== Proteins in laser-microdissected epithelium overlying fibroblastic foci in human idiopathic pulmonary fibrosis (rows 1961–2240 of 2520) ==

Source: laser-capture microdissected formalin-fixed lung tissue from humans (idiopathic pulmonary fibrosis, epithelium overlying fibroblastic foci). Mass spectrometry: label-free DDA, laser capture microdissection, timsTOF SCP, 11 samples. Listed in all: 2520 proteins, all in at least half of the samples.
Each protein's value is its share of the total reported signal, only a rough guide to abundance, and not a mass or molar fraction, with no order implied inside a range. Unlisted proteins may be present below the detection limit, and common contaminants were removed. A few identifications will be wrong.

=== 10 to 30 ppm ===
gene name	description
AAK1	AP2-associated protein kinase 1
ABCC3	ATP-binding cassette sub-family C member 3
ABCF1	ATP-binding cassette sub-family F member 1
ACO1	Cytoplasmic aconitate hydratase
ACSS1	Acetyl-coenzyme A synthetase 2-like, mitochondrial
ADIRF	Adipogenesis regulatory factor
ADSL	Adenylosuccinate lyase
AGO1	Protein argonaute-1
AGPS	Alkyldihydroxyacetonephosphate synthase, peroxisomal
AHSA1	Activator of 90 kDa heat shock protein ATPase homolog 1
AIMP1	Aminoacyl tRNA synthase complex-interacting multifunctional protein 1
AKAP9	A-kinase anchor protein 9
ALDH3A1	Aldehyde dehydrogenase, dimeric NADP-preferring
ALDH3B1	Aldehyde dehydrogenase family 3 member B1
ALOX15B	Polyunsaturated fatty acid lipoxygenase ALOX15B
ANK2	Ankyrin-2
ANKFY1	Rabankyrin-5
ANPEP	Aminopeptidase N
AP3B1	AP-3 complex subunit beta-1
APPL2	DCC-interacting protein 13-beta
ARF6	ADP-ribosylation factor 6
ARPC1A	Actin-related protein 2/3 complex subunit 1A
ATAD3A	ATPase family AAA domain-containing protein 3A
ATP6V1F	V-type proton ATPase subunit F
BACC1	BPTF-associated chromatin complex component 1
BID	BH3-interacting domain death agonist
BPGM	Bisphosphoglycerate mutase
BPI	Bactericidal permeability-increasing protein
C1QBP	Complement component 1 Q subcomponent-binding protein, mitochondrial
C8G	Complement component C8 gamma chain
CASP3	Caspase-3
CCDC47	PAT complex subunit CCDC47
CD2BP2	CD2 antigen cytoplasmic tail-binding protein 2
CDS2	Phosphatidate cytidylyltransferase 2
CDV3	Protein CDV3 homolog
CFAP20	Cilia- and flagella-associated protein 20
CHMP1B	Charged multivesicular body protein 1b
CHMP6	Charged multivesicular body protein 6
CIRBP	Cold-inducible RNA-binding protein
CNOT3	CCR4-NOT transcription complex subunit 3
CNP	2',3'-cyclic-nucleotide 3'-phosphodiesterase
COA3	Cytochrome c oxidase assembly factor 3 homolog, mitochondrial
COL15A1	Collagen alpha-1(XV) chain
COPS5	COP9 signalosome complex subunit 5
CRCT1	Cysteine-rich C-terminal protein 1
CRK	Adapter molecule crk
CRYL1	Lambda-crystallin homolog
CRYM	Ketimine reductase mu-crystallin
CSNK1A1	Casein kinase I isoform alpha
CSRP2	Cysteine and glycine-rich protein 2
CTSS	Cathepsin S
CUL4A	Cullin-4A
CUTA	Protein CutA
CUX1	Homeobox protein cut-like 1
CYBA	Cytochrome b-245 light chain
CYBB	NADPH oxidase 2
CYP51A1	Lanosterol 14-alpha demethylase
DBT	Lipoamide acyltransferase component of branched-chain alpha-keto acid dehydrogenase complex, mitochondrial
DCTN3	Dynactin subunit 3
DDI2	Protein DDI1 homolog 2
DDX42	ATP-dependent RNA helicase DDX42
DFFA	DNA fragmentation factor subunit alpha
DNAJC13	DnaJ homolog subfamily C member 13
DNAJC3	DnaJ homolog subfamily C member 3
DNM1L	Dynamin-1-like protein
DOCK2	Dedicator of cytokinesis protein 2
DRG1	Developmentally-regulated GTP-binding protein 1
DUSP3	Dual specificity protein phosphatase 3
EDC4	Enhancer of mRNA-decapping protein 4
EIF2A	Eukaryotic translation initiation factor 2A
EIF3H	Eukaryotic translation initiation factor 3 subunit H
ELN	Elastin
EMC8	ER membrane protein complex subunit 8
ENO3	Beta-enolase
EPS15L1	Epidermal growth factor receptor substrate 15-like 1
ERBIN	Erbin
ERGIC3	Endoplasmic reticulum-Golgi intermediate compartment protein 3
F12	Coagulation factor XII
FAHD1	Oxaloacetate tautomerase FAHD1, mitochondrial
FAM136A	Protein FAM136A
FAM3C	Protein FAM3C
FAM98B	Protein FAM98B
FBLIM1	Filamin-binding LIM protein 1
FHL3	Four and a half LIM domains protein 3
FIS1	Mitochondrial fission 1 protein
FKBP5	Peptidyl-prolyl cis-trans isomerase FKBP5
FKBP8	Peptidyl-prolyl cis-trans isomerase FKBP8
FN3KRP	Ketosamine-3-kinase
FUCA1	Tissue alpha-L-fucosidase
FYCO1	FYVE and coiled-coil domain-containing protein 1
G3BP2	Ras GTPase-activating protein-binding protein 2
GAK	Cyclin-G-associated kinase
GALE	UDP-glucose 4-epimerase
GALNT1	Polypeptide N-acetylgalactosaminyltransferase 1
GALT	Galactose-1-phosphate uridylyltransferase
GHITM	Growth hormone-inducible transmembrane protein
GLRX3	Glutaredoxin-3
GMDS	GDP-mannose 4,6 dehydratase
GMFB	Glia maturation factor beta
GMPPA	Mannose-1-phosphate guanylyltransferase regulatory subunit alpha
GMPR2	GMP reductase 2
GNA11	Guanine nucleotide-binding protein subunit alpha-11
GNA13	Guanine nucleotide-binding protein subunit alpha-13
GNAQ	Guanine nucleotide-binding protein G(q) subunit alpha
GNG2	Guanine nucleotide-binding protein G(I)/G(S)/G(O) subunit gamma-2
GOLT1B	Vesicle transport protein GOT1B
GPX4	Phospholipid hydroperoxide glutathione peroxidase GPX4
GRSF1	G-rich sequence factor 1
GSDME	Gasdermin-E
GSPT1	Eukaryotic peptide chain release factor GTP-binding subunit ERF3A
GUSB	Beta-glucuronidase
HAGH	Hydroxyacylglutathione hydrolase, mitochondrial
HDDC2	5'-deoxynucleotidase HDDC2
HIP1	Huntingtin-interacting protein 1
HMGA1	High mobility group protein HMG-I/HMG-Y
HMGN4	High mobility group nucleosome-binding domain-containing protein 4
HNRNPAB	Heterogeneous nuclear ribonucleoprotein A/B
IFI16	Gamma-interferon-inducible protein 16
IGHV3-64D	Immunoglobulin heavy variable 3-64D
IGHV3-72	Immunoglobulin heavy variable 3-72
IGKV3D-20	Immunoglobulin kappa variable 3D-20
IL18	Interleukin-18
IQCG	Dynein regulatory complex protein 9
ITGB4	Integrin beta-4
KANK2	KN motif and ankyrin repeat domain-containing protein 2
KLK10	Kallikrein-10
KLK5	Kallikrein-5
KYAT3	Kynurenine--oxoglutarate transaminase 3
KYNU	Kynureninase
LLGL2	LLGL scribble cell polarity complex component 2
LRRFIP2	Leucine-rich repeat flightless-interacting protein 2
LSM6	U6 snRNA-associated Sm-like protein LSm6
LSM7	U6 snRNA-associated Sm-like protein LSm7
LYPD3	Ly6/PLAUR domain-containing protein 3
MAB21L4	Protein mab-21-like 4
MAP2	Microtubule-associated protein 2
MAP2K2	Dual specificity mitogen-activated protein kinase kinase 2
MFAP2	Microfibrillar-associated protein 2
MFGE8	Lactadherin
MICAL1	[F-actin]-monooxygenase MICAL1
MMUT	Methylmalonyl-CoA mutase, mitochondrial
MRPL12	Large ribosomal subunit protein bL12m
MRPS22	Small ribosomal subunit protein mS22
MTARC2	Mitochondrial amidoxime reducing component 2
MTOR	Serine/threonine-protein kinase mTOR
MX1	Interferon-induced GTP-binding protein Mx1
MYG1	MYG1 exonuclease
MYO5A	Unconventional myosin-Va
NCF4	Neutrophil cytosol factor 4
NCKAP1	Nck-associated protein 1
NDUFB11	NADH dehydrogenase [ubiquinone] 1 beta subcomplex subunit 11, mitochondrial
NDUFB7	NADH dehydrogenase [ubiquinone] 1 beta subcomplex subunit 7
NECTIN2	Nectin-2
NEDD8	Ubiquitin-like protein NEDD8
NFIB	Nuclear factor 1 B-type
NGLY1	Peptide-N(4)-(N-acetyl-beta-glucosaminyl)asparagine amidase
NHLRC2	NHL repeat-containing protein 2
NHSL3	NHS-like protein 3
NIBAN1	Protein Niban 1
NMT1	Glycylpeptide N-tetradecanoyltransferase 1
NOP58	Nucleolar protein 58
NPEPL1	Probable aminopeptidase NPEPL1
NUP205	Nuclear pore complex protein Nup205
OCIAD2	OCIA domain-containing protein 2
OXSR1	Serine/threonine-protein kinase OSR1
P3H1	Prolyl 3-hydroxylase 1
P4HA2	Prolyl 4-hydroxylase subunit alpha-2
PABPC4	Polyadenylate-binding protein 4
PAPSS1	Bifunctional 3'-phosphoadenosine 5'-phosphosulfate synthase 1
PARVA	Alpha-parvin
PDLIM3	PDZ and LIM domain protein 3
PDXP	Chronophin
PERP	p53 apoptosis effector related to PMP-22
PFKM	ATP-dependent 6-phosphofructokinase, muscle type
PHLDB2	Pleckstrin homology-like domain family B member 2
PHPT1	14 kDa phosphohistidine phosphatase
PIGT	GPI-anchor transamidase component PIGT
PIN1	Peptidyl-prolyl cis-trans isomerase NIMA-interacting 1
PIP4K2A	Phosphatidylinositol 5-phosphate 4-kinase type-2 alpha
PIP4K2C	Phosphatidylinositol 5-phosphate 4-kinase type-2 gamma
PITPNA	Phosphatidylinositol transfer protein alpha isoform
PLAA	Phospholipase A-2-activating protein
PLCD1	1-phosphatidylinositol 4,5-bisphosphate phosphodiesterase delta-1
PLEKHO2	Pleckstrin homology domain-containing family O member 2
PLXDC2	Plexin domain-containing protein 2
POLR2B	DNA-directed RNA polymerase II subunit RPB2
PPCS	Phosphopantothenate--cysteine ligase
PPIL4	Peptidyl-prolyl cis-trans isomerase-like 4
PPM1F	Protein phosphatase 1F
PRAF2	PRA1 family protein 2
PRH1	Salivary acidic proline-rich phosphoprotein 1/2
PRKACA	cAMP-dependent protein kinase catalytic subunit alpha
PRX	Periaxin
PSMB10	Proteasome subunit beta type-10
PSMD12	26S proteasome non-ATPase regulatory subunit 12
PSMD9	26S proteasome non-ATPase regulatory subunit 9
PTGES3	Prostaglandin E synthase 3
PTPA	Serine/threonine-protein phosphatase 2A activator
PUF60	Poly(U)-binding-splicing factor PUF60
RAB32	Ras-related protein Rab-32
RAB43	Ras-related protein Rab-43
RABEP2	Rab GTPase-binding effector protein 2
RABIF	Guanine nucleotide exchange factor MSS4
RAC2	Ras-related C3 botulinum toxin substrate 2
RAD23A	UV excision repair protein RAD23 homolog A
RAD50	DNA repair protein RAD50
RALA	Ras-related protein Ral-A
RALB	Ras-related protein Ral-B
RANBP2	E3 SUMO-protein ligase RanBP2
RBBP7	Histone-binding protein RBBP7
RBBP9	Serine hydrolase RBBP9
RBM12B	RNA-binding protein 12B
RBM3	RNA-binding protein 3
RBX1	E3 ubiquitin-protein ligase RBX1
RDH14	Retinol dehydrogenase 14
RHOC	Rho-related GTP-binding protein RhoC
RHOT2	Mitochondrial Rho GTPase 2
RNMT	mRNA cap guanine-N(7) methyltransferase
RPS6KA1	Ribosomal protein S6 kinase alpha-1
RPS7	Small ribosomal subunit protein eS7
RSPH14	Radial spoke head 14 homolog
RTCA	RNA 3'-terminal phosphate cyclase
S100A13	Protein S100-A13
SAR1B	Small COPII coat GTPase SAR1B
SCAMP2	Secretory carrier-associated membrane protein 2
SCYL2	SCY1-like protein 2
SDHB	Succinate dehydrogenase [ubiquinone] iron-sulfur subunit, mitochondrial
SEC24A	Protein transport protein Sec24A
SEL1L	Protein sel-1 homolog 1
SELENOF	Selenoprotein F
SERPINB9	Serpin B9
SERPIND1	Heparin cofactor 2
SGPL1	Sphingosine-1-phosphate lyase 1
SH3PXD2B	SH3 and PX domain-containing protein 2B
SNRPGP15	Putative small nuclear ribonucleoprotein G-like protein 15
SNW1	SNW domain-containing protein 1
SNX18	Sorting nexin-18
SORD	Sorbitol dehydrogenase
SORT1	Sortilin
SRM	Spermidine synthase
SRP72	Signal recognition particle subunit SRP72
SRSF10	Serine/arginine-rich splicing factor 10
STAM2	Signal transducing adapter molecule 2
STEAP3	Metalloreductase STEAP3
STRN	Striatin
STX11	Syntaxin-11
SUCLA2	Succinate--CoA ligase [ADP-forming] subunit beta, mitochondrial
SUMO1	Small ubiquitin-related modifier 1
SUPT16H	FACT complex subunit SPT16
SYVN1	E3 ubiquitin-protein ligase synoviolin
TBCB	Tubulin-folding cofactor B
TBL2	Transducin beta-like protein 2
TCERG1	Transcription elongation regulator 1
THBS1	Thrombospondin-1
TIMM50	Mitochondrial import inner membrane translocase subunit TIM50
TMED3	Transmembrane emp24 domain-containing protein 3
TMEM205	Transmembrane protein 205
TOM1	Target of Myb1 membrane trafficking protein
TOMM40	Mitochondrial import receptor subunit TOM40 homolog
TPM2	Tropomyosin beta chain
TRIM22	E3 ubiquitin-protein ligase TRIM22
TUBA1C	Tubulin alpha-1C chain
TUFT1	Tuftelin
TWF2	Twinfilin-2
TXLNA	Alpha-taxilin
UBXN4	UBX domain-containing protein 4
UFM1	Ubiquitin-fold modifier 1
USP15	Ubiquitin carboxyl-terminal hydrolase 15
VAPB	Vesicle-associated membrane protein-associated protein B/C
VBP1	Prefoldin subunit 3
VILL	Villin-like protein
VPS18	Vacuolar protein sorting-associated protein 18 homolog
VWF	von Willebrand factor
WASF2	Actin-binding protein WASF2
WDFY1	WD repeat and FYVE domain-containing protein 1
WDR5	WD repeat-containing protein 5
WIPF1	WAS/WASL-interacting protein family member 1
WNK1	Serine/threonine-protein kinase WNK1
YAP1	Transcriptional coactivator YAP1
ZNF326	DBIRD complex subunit ZNF326